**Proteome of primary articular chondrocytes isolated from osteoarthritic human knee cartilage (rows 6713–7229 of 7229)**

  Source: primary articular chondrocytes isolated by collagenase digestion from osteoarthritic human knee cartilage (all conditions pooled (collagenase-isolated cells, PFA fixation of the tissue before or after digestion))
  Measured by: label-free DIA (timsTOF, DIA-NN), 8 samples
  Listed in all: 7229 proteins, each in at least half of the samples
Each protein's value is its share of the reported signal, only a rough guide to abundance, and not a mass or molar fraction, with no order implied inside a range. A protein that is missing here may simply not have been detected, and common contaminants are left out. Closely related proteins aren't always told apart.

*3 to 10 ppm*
  ABHD5, 1-acylglycerol-3-phosphate O-acyltransferase ABHD5
  ADCY9, Adenylate cyclase type 9
  AFAP1, Actin filament-associated protein 1
  AMACR, Alpha-methylacyl-CoA racemase
  AMOT, Angiomotin
  APPBP2, Amyloid protein-binding protein 2
  ARG1, Arginase-1
  ARHGAP23, Rho GTPase-activating protein 23
  ARHGAP32, Rho GTPase-activating protein 32
  ARID4A, AT-rich interactive domain-containing protein 4A
  ASXL2, Putative Polycomb group protein ASXL2
  ATPAF2, ATP synthase mitochondrial F1 complex assembly factor 2
  ATR, Serine/threonine-protein kinase ATR
  BANP, Protein BANP
  BCL3, B-cell lymphoma 3 protein
  BTG1, Protein BTG1
  C1QA, Complement C1q subcomponent subunit A
  C1QB, Complement C1q subcomponent subunit B
  CA3, Carbonic anhydrase 3
  CCDC71L, Coiled-coil domain-containing protein 71L
  CCSAP, Centriole, cilia and spindle-associated protein
  CDK18, Cyclin-dependent kinase 18
  CDK7, Cyclin-dependent kinase 7
  CEP68, Centrosomal protein of 68 kDa
  CHD9, Chromodomain-helicase-DNA-binding protein 9
  CLEC16A, Protein CLEC16A
  COQ8B, Atypical kinase COQ8B, mitochondrial
  COX15, Heme A synthase COX15
  CRABP2, Cellular retinoic acid-binding protein 2
  DENND4B, DENN domain-containing protein 4B
  DFFB, DNA fragmentation factor subunit beta
  DGCR8, Microprocessor complex subunit DGCR8
  DGKQ, Diacylglycerol kinase theta
  DLG2, Disks large homolog 2
  DNAJC14, DnaJ homolog subfamily C member 14
  DPYSL4, Dihydropyrimidinase-related protein 4
  EIF1B, Eukaryotic translation initiation factor 1b
  ENTPD6, Ectonucleoside triphosphate diphosphohydrolase 6
  EPB41, Protein 4.1
  ERCC6, DNA excision repair protein ERCC-6
  ETNK1, Ethanolamine kinase 1
  ETV3, ETS translocation variant 3
  EVI2A, Protein EVI2A
  FAM118A, Protein FAM118A
  FAM180A, Protein FAM180A
  FBXO11, F-box only protein 11
  FBXO33, F-box only protein 33
  FEZ2, Fasciculation and elongation protein zeta-2
  FOXD2, Forkhead box protein D2
  GATAD1, GATA zinc finger domain-containing protein 1
  GEMIN4, Gem-associated protein 4
  GEMIN6, Gem-associated protein 6
  GLMP, Glycosylated lysosomal membrane protein
  GPATCH4, G patch domain-containing protein 4
  GTF2IRD1, General transcription factor II-I repeat domain-containing protein 1
  GUF1, Translation factor GUF1, mitochondrial
  HAUS4, HAUS augmin-like complex subunit 4
  ING3, Inhibitor of growth protein 3
  INPP5A, Inositol polyphosphate-5-phosphatase A
  INPP5F, Phosphatidylinositide phosphatase SAC2
  KCTD3, BTB/POZ domain-containing protein KCTD3
  KDM1B, Lysine-specific histone demethylase 2
  KDM6B, Lysine-specific demethylase 6B
  LACC1, Purine nucleoside phosphorylase LACC1
  LIF, Leukemia inhibitory factor
  LIN54, Protein lin-54 homolog
  LOXL3, Lysyl oxidase homolog 3
  LRP12, Low-density lipoprotein receptor-related protein 12
  LYST, Lysosomal-trafficking regulator
  MADD, MAP kinase-activating death domain protein
  MBP, Myelin basic protein
  MCOLN3, Mucolipin-3
  MED22, Mediator of RNA polymerase II transcription subunit 22
  MIB2, E3 ubiquitin-protein ligase MIB2
  MIEF1, Mitochondrial dynamics protein MIEF1
  MRPL34, Large ribosomal subunit protein bL34m
  MTCL2, Microtubule cross-linking factor 2
  MTFP1, Mitochondrial fission process protein 1
  MTHFR, Methylenetetrahydrofolate reductase (NADPH)
  MUL1, Mitochondrial ubiquitin ligase activator of NFKB 1
  MYO10, Unconventional myosin-X
  NAB1, NGFI-A-binding protein 1
  NCOA6, Nuclear receptor coactivator 6
  NIN, Ninein
  NKAP, NF-kappa-B-activating protein
  NMES1, Normal mucosa of esophagus-specific gene 1 protein
  NOCT, Nocturnin
  OTUD5, OTU domain-containing protein 5
  PANK3, Pantothenate kinase 3
  PDCD7, Programmed cell death protein 7
  PDGFRA, Platelet-derived growth factor receptor alpha
  PEX6, Peroxisomal ATPase PEX6
  PIGX, GPI alpha-1,4-mannosyltransferase I, stabilizing subunit
  PLEKHA4, Pleckstrin homology domain-containing family A member 4
  PLEKHH2, Pleckstrin homology domain-containing family H member 2
  PLPP6, Polyisoprenoid diphosphate/phosphate phosphohydrolase PLPP6
  PMEPA1, Protein TMEPAI
  PMS2, Mismatch repair endonuclease PMS2
  POMK, Protein O-mannose kinase
  PRKAG2, 5'-AMP-activated protein kinase subunit gamma-2
  PRR12, Proline-rich protein 12
  PRSS23, Serine protease 23
  PUS3, tRNA pseudouridine(38/39) synthase
  RAB11FIP4, Rab11 family-interacting protein 4
  RALBP1, RalA-binding protein 1
  RASA4B/RASA4, Ras GTPase-activating protein 4B
  RASSF5, Ras association domain-containing protein 5
  RC3H2, Roquin-2
  RCE1, CAAX prenyl protease 2
  RPS6KA4, Ribosomal protein S6 kinase alpha-4
  SCUBE1, Signal peptide, CUB and EGF-like domain-containing protein 1
  SETX, Probable helicase senataxin
  SGK1, Serine/threonine-protein kinase Sgk1
  SKIL, Ski-like protein
  SLC35G2, Solute carrier family 35 member G2
  SLC66A2, Solute carrier family 66 member 2
  SLC6A9, Sodium- and chloride-dependent glycine transporter 1
  SLC8A1, Sodium/calcium exchanger 1
  SLFN5, Schlafen family member 5
  SMARCD3, SWI/SNF-related matrix-associated actin-dependent regulator of chromatin subfamily D member 3
  SMCR8, Guanine nucleotide exchange protein SMCR8
  SOX8, Transcription factor SOX-8
  SPRY2, Protein sprouty homolog 2
  STARD7, StAR-related lipid transfer protein 7, mitochondrial
  STK16, Serine/threonine-protein kinase 16
  STK17A, Serine/threonine-protein kinase 17A
  TANC2, Protein TANC2
  TERF1, Telomeric repeat-binding factor 1
  TGS1, Trimethylguanosine synthase
  TLR2, Toll-like receptor 2
  TMEM223, Transmembrane protein 223
  TMEM260, Protein O-mannosyl-transferase TMEM260
  TMEM39A, Transmembrane protein 39A
  TNFAIP6, Tumor necrosis factor-inducible gene 6 protein
  TNFRSF6B, Tumor necrosis factor receptor superfamily member 6B
  TRIT1, tRNA dimethylallyltransferase
  TRPC4AP, Short transient receptor potential channel 4-associated protein
  TTYH3, Protein tweety homolog 3
  TXNL4B, Thioredoxin-like protein 4B
  UBL7, Ubiquitin-like protein 7
  UPF3A, Regulator of nonsense transcripts 3A
  USP32, Ubiquitin carboxyl-terminal hydrolase 32
  VPS13B, Intermembrane lipid transfer protein VPS13B
  WNT11, Protein Wnt-11
  WNT5B, Protein Wnt-5b
  YOD1, Ubiquitin thioesterase OTU1
  ZBTB2, Zinc finger and BTB domain-containing protein 2
  ZCCHC17, Zinc finger CCHC domain-containing protein 17
  ZFP91, E3 ubiquitin-protein ligase ZFP91
  ZNF512B, Zinc finger protein 512B
  ZRSR2/ZRSR2P1, U2 small nuclear ribonucleoprotein auxiliary factor 35 kDa subunit-related protein 2

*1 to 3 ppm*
  ABCB8, Mitochondrial potassium channel ATP-binding subunit
  ABCC10, ATP-binding cassette sub-family C member 10
  ABHD14A, Protein ABHD14A
  ABHD2, Monoacylglycerol lipase ABHD2
  ABHD6, Monoacylglycerol lipase ABHD6
  ABRAXAS1, BRCA1-A complex subunit Abraxas 1
  ACAD10, Acyl-CoA dehydrogenase family member 10
  ACSL5, Long-chain-fatty-acid--CoA ligase 5
  ADAMTSL3, ADAMTS-like protein 3
  ADCY5, Adenylate cyclase type 5
  AGT, Angiotensinogen
  ALKBH7, Alpha-ketoglutarate-dependent dioxygenase alkB homolog 7, mitochondrial
  ALS2CL, ALS2 C-terminal-like protein
  ANAPC10, Anaphase-promoting complex subunit 10
  AP1G2, AP-1 complex subunit gamma-like 2
  AP4M1, AP-4 complex subunit mu-1
  AP5B1, AP-5 complex subunit beta-1
  APOL3, Apolipoprotein L3
  ARHGAP12, Rho GTPase-activating protein 12
  ARHGAP22, Rho GTPase-activating protein 22
  ARID5B, AT-rich interactive domain-containing protein 5B
  ASB1, Ankyrin repeat and SOCS box protein 1
  ATG2A, Autophagy-related protein 2 homolog A
  ATPAF1, ATP synthase mitochondrial F1 complex assembly factor 1
  B3GALNT1, UDP-GalNAc:beta-1,3-N-acetylgalactosaminyltransferase 1
  BID, BH3-interacting domain death agonist
  BMPER, BMP-binding endothelial regulator protein
  BNIP3, BCL2/adenovirus E1B 19 kDa protein-interacting protein 3
  BRPF3, Bromodomain and PHD finger-containing protein 3
  BTBD19, BTB/POZ domain-containing protein 19
  C15orf61, Uncharacterized protein C15orf61
  C6orf120, UPF0669 protein C6orf120
  C6orf47, Uncharacterized protein C6orf47
  CAPN15, Calpain-15
  CASP4, Caspase-4
  CBS, Cystathionine beta-synthase
  CCN5, CCN family member 5
  CCNDBP1, Cyclin-D1-binding protein 1
  CCSER2, Serine-rich coiled-coil domain-containing protein 2
  CD302, CD302 antigen
  CD320, CD320 antigen
  CDAN1, Codanin-1
  CDH11, Cadherin-11
  CDKN1C, Cyclin-dependent kinase inhibitor 1C
  CEP104, Centrosomal protein of 104 kDa
  CEP164, Centrosomal protein of 164 kDa
  CEP76, Centrosomal protein of 76 kDa
  CEP83, Centrosomal protein of 83 kDa
  CGREF1, Cell growth regulator with EF hand domain protein 1
  CLEC3B, Tetranectin
  CMIP, C-Maf-inducing protein
  CNST, Consortin
  CNTROB, Centrobin
  COL8A1, Collagen alpha-1(VIII) chain
  COQ7, NADPH-dependent 3-demethoxyubiquinone 3-hydroxylase, mitochondrial
  CPEB2, Cytoplasmic polyadenylation element-binding protein 2
  CPT1C, Palmitoyl thioesterase CPT1C
  CREB3L2, Cyclic AMP-responsive element-binding protein 3-like protein 2
  CRPPA, D-ribitol-5-phosphate cytidylyltransferase
  CSDC2, Cold shock domain-containing protein C2
  CTU1, Cytoplasmic tRNA 2-thiolation protein 1
  CYB5R4, Cytochrome b5 reductase 4
  CYP27C1, Cytochrome P450 27C1
  DALRD3, DALR anticodon-binding domain-containing protein 3
  DCAF10, DDB1- and CUL4-associated factor 10
  DCP2, m7GpppN-mRNA hydrolase
  DDX28, Probable ATP-dependent RNA helicase DDX28
  DDX55, ATP-dependent RNA helicase DDX55
  DENND2D, DENN domain-containing protein 2D
  DHX33, ATP-dependent RNA helicase DHX33
  DKK3, Dickkopf-related protein 3
  DMD, Dystrophin
  DNAJC6, Auxilin
  DOCK8, Dedicator of cytokinesis protein 8
  DSEL, Dermatan-sulfate epimerase-like protein
  DUSP19, Dual specificity protein phosphatase 19
  DYNC2I1, Cytoplasmic dynein 2 intermediate chain 1
  EDEM2, ER degradation-enhancing alpha-mannosidase-like protein 2
  EEF2K, Eukaryotic elongation factor 2 kinase
  EFCAB7, EF-hand calcium-binding domain-containing protein 7
  ELMO3, Engulfment and cell motility protein 3
  ENDOG, Endonuclease G, mitochondrial
  ERAL1, GTPase Era, mitochondrial
  ERCC1, DNA excision repair protein ERCC-1
  EVI5, Ecotropic viral integration site 5 protein homolog
  EXD3, Exonuclease mut-7 homolog
  EXT1, Exostosin-1
  FAM200C, Protein FAM200C
  FAM241B, Protein FAM241B
  FAM43A, Protein FAM43A
  FBXW5, F-box/WD repeat-containing protein 5
  FILIP1, Filamin-A-interacting protein 1
  FOXA3, Hepatocyte nuclear factor 3-gamma
  FOXRED1, FAD-dependent oxidoreductase domain-containing protein 1
  GAB2, GRB2-associated-binding protein 2
  GADD45B, Growth arrest and DNA damage-inducible protein GADD45 beta
  GAS6, Growth arrest-specific protein 6
  GBA2, Non-lysosomal glucosylceramidase
  GGNBP2, Gametogenetin-binding protein 2
  GLDN, Gliomedin
  GPAM, Glycerol-3-phosphate acyltransferase 1, mitochondrial
  GPATCH1, G patch domain-containing protein 1
  GPC1, Glypican-1
  GPR155, Lysosomal cholesterol signaling protein
  GRAMD4, GRAM domain-containing protein 4
  GTPBP2, GTP-binding protein 2
  HACD2, Very-long-chain (3R)-3-hydroxyacyl-CoA dehydratase 2
  HAS1, Hyaluronan synthase 1
  HDAC9, Histone deacetylase 9
  HEATR6, HEAT repeat-containing protein 6
  HERC5, E3 ISG15--protein ligase HERC5
  HMG20B, SWI/SNF-related matrix-associated actin-dependent regulator of chromatin subfamily E member 1-related
  HOXC10, Homeobox protein Hox-C10
  HOXD8, Homeobox protein Hox-D8
  HPDL, 4-hydroxyphenylpyruvate dioxygenase-like protein
  HSCB, Iron-sulfur cluster co-chaperone protein HscB
  HTD2, Hydroxyacyl-thioester dehydratase type 2, mitochondrial
  IGSF3, Immunoglobulin superfamily member 3
  ILRUN, Protein ILRUN
  INIP, SOSS complex subunit C
  INO80B, INO80 complex subunit B
  INO80E, INO80 complex subunit E
  INPP5D, Phosphatidylinositol 3,4,5-trisphosphate 5-phosphatase 1
  INTS12, Integrator complex subunit 12
  INTS6L, Integrator complex subunit 6-like
  IQCB1, IQ calmodulin-binding motif-containing protein 1
  IQCE, IQ domain-containing protein E
  IQCJ-SCHIP1/SCHIP1, IQCJ-SCHIP1 readthrough transcript protein
  IRAK3, Interleukin-1 receptor-associated kinase 3
  ISCA2, Iron-sulfur cluster assembly 2 homolog, mitochondrial
  ITIH5, Inter-alpha-trypsin inhibitor heavy chain H5
  JAG1, Protein jagged-1
  JMJD4, 2-oxoglutarate and iron-dependent oxygenase JMJD4
  KANSL3, KAT8 regulatory NSL complex subunit 3
  KAT5, Histone acetyltransferase KAT5
  KAT6A, Histone acetyltransferase KAT6A
  KDM2B, Lysine-specific demethylase 2B
  KDM4C, Lysine-specific demethylase 4C
  KIAA1217, Sickle tail protein homolog
  KIF1A, Kinesin-like protein KIF1A
  KLF13, Krueppel-like factor 13
  KLHDC10, Kelch domain-containing protein 10
  KLHL36, Kelch-like protein 36
  KNOP1, Lysine-rich nucleolar protein 1
  LIFR, Leukemia inhibitory factor receptor
  LIG1, DNA ligase 1
  LMO4, LIM domain transcription factor LMO4
  LOXL2, Lysyl oxidase homolog 2
  LRIG1, Leucine-rich repeats and immunoglobulin-like domains protein 1
  LRRC42, Leucine-rich repeat-containing protein 42
  LRRC8E, Volume-regulated anion channel subunit LRRC8E
  LYSMD1, LysM and putative peptidoglycan-binding domain-containing protein 1
  LZTR1, Leucine-zipper-like transcriptional regulator 1
  LZTS1, Leucine zipper putative tumor suppressor 1
  MAD2L1BP, MAD2L1-binding protein
  MAFG, Transcription factor MafG
  MAGI2, Membrane-associated guanylate kinase, WW and PDZ domain-containing protein 2
  MAP4K2, Mitogen-activated protein kinase kinase kinase kinase 2
  MARF1, Meiosis regulator and mRNA stability factor 1
  MBTPS1, Membrane-bound transcription factor site-1 protease
  MCM2, DNA replication licensing factor MCM2
  MCM4, DNA replication licensing factor MCM4
  MCM7, DNA replication licensing factor MCM7
  MDM1, Nuclear protein MDM1
  MED26, Mediator of RNA polymerase II transcription subunit 26
  METTL15, 12S rRNA N(4)-cytidine methyltransferase METTL15
  MFSD3, Major facilitator superfamily domain-containing protein 3
  MFSD8, Major facilitator superfamily domain-containing protein 8
  MINDY2, Ubiquitin carboxyl-terminal hydrolase MINDY-2
  MINDY4, Probable ubiquitin carboxyl-terminal hydrolase MINDY-4
  MITD1, MIT domain-containing protein 1
  MLLT11, Protein AF1q
  MPZL2, Myelin protein zero-like protein 2
  MRPL20, Large ribosomal subunit protein bL20m
  MRPL35, Large ribosomal subunit protein bL35m
  MRPS14, Small ribosomal subunit protein uS14m
  MSL2, E3 ubiquitin-protein ligase MSL2
  MTFR1, Mitochondrial fission regulator 1
  MTG1, Mitochondrial ribosome-associated GTPase 1
  MTPAP, Poly(A) RNA polymerase, mitochondrial
  MXRA7, Matrix-remodeling-associated protein 7
  MYO19, Unconventional myosin-XIX
  MYORG, Myogenesis-regulating glycosidase
  N4BP2, NEDD4-binding protein 2
  NAA80, N-alpha-acetyltransferase 80
  NCBP2AS2, Protein NCBP2AS2
  NCF1, Neutrophil cytosol factor 1
  NCOA1, Nuclear receptor coactivator 1
  NCOA4, Nuclear receptor coactivator 4
  NDUFAF5, Arginine-hydroxylase NDUFAF5, mitochondrial
  NFKBIL1, NF-kappa-B inhibitor-like protein 1
  NMB, Neuromedin-B
  NME4, Nucleoside diphosphate kinase, mitochondrial
  NOA1, Nitric oxide-associated protein 1
  NOM1, Nucleolar MIF4G domain-containing protein 1
  NPHP3, Nephrocystin-3
  NPHP4, Nephrocystin-4
  NR4A2, Nuclear receptor subfamily 4 group A member 2
  NRK, Nik-related protein kinase
  NSMCE2, E3 SUMO-protein ligase NSE2
  NSMCE4A, Non-structural maintenance of chromosomes element 4 homolog A
  NTN4, Netrin-4
  NVL, Nuclear valosin-containing protein-like
  NYNRIN, Protein NYNRIN
  OFD1, Centriole and centriolar satellite protein OFD1
  OGFRL1, Opioid growth factor receptor-like protein 1
  ORM1, Alpha-1-acid glycoprotein 1
  OSBPL3, Oxysterol-binding protein-related protein 3
  PARD6G, Partitioning defective 6 homolog gamma
  PCDHB4, Protocadherin beta-4
  PCNX3, Pecanex-like protein 3
  PEAK1, Inactive tyrosine-protein kinase PEAK1
  PIAS4, E3 SUMO-protein ligase PIAS4
  PIK3CD, Phosphatidylinositol 4,5-bisphosphate 3-kinase catalytic subunit delta isoform
  PKP4, Plakophilin-4
  PLA2G12A, Group XIIA secretory phospholipase A2
  PLAT, Tissue-type plasminogen activator
  PLCB1, 1-phosphatidylinositol 4,5-bisphosphate phosphodiesterase beta-1
  PLD2, Phospholipase D2
  PLEKHN1, Pleckstrin homology domain-containing family N member 1
  PLXNA3, Plexin-A3
  PNPLA7, Patatin-like phospholipase domain-containing protein 7
  POLG2, DNA polymerase subunit gamma-2
  POLI, DNA polymerase iota
  POLR3K, DNA-directed RNA polymerase III subunit RPC10
  POLRMT, DNA-directed RNA polymerase, mitochondrial
  PON3, Serum paraoxonase/lactonase 3
  PPM1L, Protein phosphatase 1L
  PPP1R1B, Protein phosphatase 1 regulatory subunit 1B
  PPP1R37, Protein phosphatase 1 regulatory subunit 37
  PPP2R3A, Serine/threonine-protein phosphatase 2A regulatory subunit B'' subunit alpha
  PRDM10, PR domain zinc finger protein 10
  PRR5, Proline-rich protein 5
  PTX3, Pentraxin-related protein PTX3
  RAB20, Ras-related protein Rab-20
  RAC2, Ras-related C3 botulinum toxin substrate 2
  RAD1, Cell cycle checkpoint protein RAD1
  RBM38/RBM24, RNA-binding protein 38
  RCCD1, RCC1 domain-containing protein 1
  RECK, Reversion-inducing cysteine-rich protein with Kazal motifs
  RELB, Transcription factor RelB
  RFX2, DNA-binding protein RFX2
  RGPD8, RANBP2-like and GRIP domain-containing protein 8
  RHBDD1, Rhomboid-related protein 4
  RNLS, Renalase
  ROBO1, Roundabout homolog 1
  RRAGB, Ras-related GTP-binding protein B
  RRN3, RNA polymerase I-specific transcription initiation factor RRN3
  RSL24D1, Probable ribosome biogenesis protein RLP24
  RTN2, Reticulon-2
  RWDD2A, RWD domain-containing protein 2A
  SAMD9, Sterile alpha motif domain-containing protein 9
  SBNO2, Protein strawberry notch homolog 2
  SBSPON, Somatomedin-B and thrombospondin type-1 domain-containing protein
  SCAP, Sterol regulatory element-binding protein cleavage-activating protein
  SDCCAG8, Serologically defined colon cancer antigen 8
  SESN3, Sestrin-3
  SH3TC1, SH3 domain and tetratricopeptide repeat-containing protein 1
  SHKBP1, SH3KBP1-binding protein 1
  SHROOM1, Protein Shroom1
  SHROOM4, Protein Shroom4
  SKAP2, Src kinase-associated phosphoprotein 2
  SLC20A2, Sodium-dependent phosphate transporter 2
  SLC25A16, Solute carrier family 25 member 16
  SLC25A44, Solute carrier family 25 member 44
  SLC26A11, Sodium-independent sulfate anion transporter
  SLC29A3, Equilibrative nucleoside transporter 3
  SLC38A1, Sodium-coupled neutral amino acid symporter 1
  SLC4A1, Band 3 anion transport protein
  SLC5A6, Sodium-dependent multivitamin transporter
  SLC6A8, Sodium- and chloride-dependent creatine transporter 1
  SNAPC1, snRNA-activating protein complex subunit 1
  SNUPN, Snurportin-1
  SOCS2, Suppressor of cytokine signaling 2
  SP110, Sp110 nuclear body protein
  SPG11, Spatacsin
  SSBP2/SSBP3, Single-stranded DNA-binding protein 2
  SSC5D, Soluble scavenger receptor cysteine-rich domain-containing protein SSC5D
  STAMBPL1, AMSH-like protease
  STEAP1, STEAP1 protein
  STRIP2, Striatin-interacting protein 2
  STX11, Syntaxin-11
  STXBP4, Syntaxin-binding protein 4
  STYX, Serine/threonine/tyrosine-interacting protein
  SULF2, Extracellular sulfatase Sulf-2
  SV2A, Synaptic vesicle glycoprotein 2A
  TACSTD2, Tumor-associated calcium signal transducer 2
  TANGO6, Transport and Golgi organization protein 6 homolog
  TCF12, Transcription factor 12
  TECPR1, Tectonin beta-propeller repeat-containing protein 1
  THAP12, 52 kDa repressor of the inhibitor of the protein kinase
  TIFA, TRAF-interacting protein with FHA domain-containing protein A
  TIMM8B, Mitochondrial import inner membrane translocase subunit Tim8 B
  TMEM143, Transmembrane protein 143
  TMEM186, Transmembrane protein 186
  TMEM98, Transmembrane protein 98
  TNRC18, Trinucleotide repeat-containing gene 18 protein
  TOMM40L, Mitochondrial import receptor subunit TOM40B
  TRAF3, TNF receptor-associated factor 3
  TRIB1, Tribbles homolog 1
  TRIM68, E3 ubiquitin-protein ligase TRIM68
  TSEN15, tRNA-splicing endonuclease subunit Sen15
  TTF2, Transcription termination factor 2
  TTPAL, Alpha-tocopherol transfer protein-like
  TUBE1, Tubulin epsilon chain
  TYW3, tRNA wybutosine-synthesizing protein 3 homolog
  UBE2E1, Ubiquitin-conjugating enzyme E2 E1
  UBE2J1, Ubiquitin-conjugating enzyme E2 J1
  USP28, Ubiquitin carboxyl-terminal hydrolase 28
  USP35, Ubiquitin carboxyl-terminal hydrolase 35
  USP9Y, Ubiquitin carboxyl-terminal hydrolase 9Y
  VARS2, Valine--tRNA ligase, mitochondrial
  VEZT, Vezatin
  WRAP73, WD repeat-containing protein WRAP73
  WRN, Bifunctional 3'-5' exonuclease/ATP-dependent helicase WRN
  WSCD2, Sialate:O-sulfotransferase 2
  ZBED1, E3 SUMO-protein ligase ZBED1
  ZBTB16, Zinc finger and BTB domain-containing protein 16
  ZBTB38, Zinc finger and BTB domain-containing protein 38
  ZC3H12A, Endoribonuclease ZC3H12A
  ZCRB1, Zinc finger CCHC-type and RNA-binding motif-containing protein 1
  ZFC3H1, Zinc finger C3H1 domain-containing protein
  ZFHX3, Zinc finger homeobox protein 3
  ZMYM1, Zinc finger MYM-type protein 1
  ZNF280C, Zinc finger protein 280C
  ZNF358, Zinc finger protein 358
  ZNF407, Zinc finger protein 407
  ZNF451, E3 SUMO-protein ligase ZNF451
  ZNF516, Zinc finger protein 516
  ZNF629, Zinc finger protein 629
  ZNF639, Zinc finger protein 639
  ZNF646, Zinc finger protein 646
  ZNF740, Zinc finger protein 740
  ZSCAN26, Zinc finger and SCAN domain-containing protein 26

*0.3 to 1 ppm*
  ACTR8, Actin-related protein 8
  ADAT3, Probable inactive tRNA-specific adenosine deaminase-like protein 3
  AGTPBP1, Cytosolic carboxypeptidase 1
  ARHGAP39, Rho GTPase-activating protein 39
  BST1, ADP-ribosyl cyclase/cyclic ADP-ribose hydrolase 2
  CABLES1, CDK5 and ABL1 enzyme substrate 1
  CHST7, Carbohydrate sulfotransferase 7
  F7, Coagulation factor VII
  GTPBP10, GTP-binding protein 10
  ICE2, Little elongation complex subunit 2
  LDLRAD4, Low-density lipoprotein receptor class A domain-containing protein 4
  LRRC45, Leucine-rich repeat-containing protein 45
  PDZRN3, E3 ubiquitin-protein ligase PDZRN3
  PXMP2, Peroxisomal membrane protein 2
  PYROXD2, Pyridine nucleotide-disulfide oxidoreductase domain-containing protein 2
  RAD54L2, Helicase ARIP4
  RAPGEF1, Rap guanine nucleotide exchange factor 1
  RNF130, E3 ubiquitin-protein ligase RNF130
  RNF152, E3 ubiquitin-protein ligase RNF152
  SDCBP2, Syntenin-2
  SH3RF3, E3 ubiquitin-protein ligase SH3RF3
  SPTLC3, Serine palmitoyltransferase 3
  TBC1D22B, TBC1 domain family member 22B
  TMEM131L, Transmembrane protein 131-like
  TRAPPC14, Trafficking protein particle complex subunit 14
  TTC39C, Tetratricopeptide repeat protein 39C
  TXNDC16, Thioredoxin domain-containing protein 16
  ZFP64, Zinc finger protein 64
  ZFYVE27, Protrudin
  ZG16B, Pancreatic adenocarcinoma up-regulated factor
  ZWILCH, Protein zwilch homolog

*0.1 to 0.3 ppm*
  DNAAF2, Protein kintoun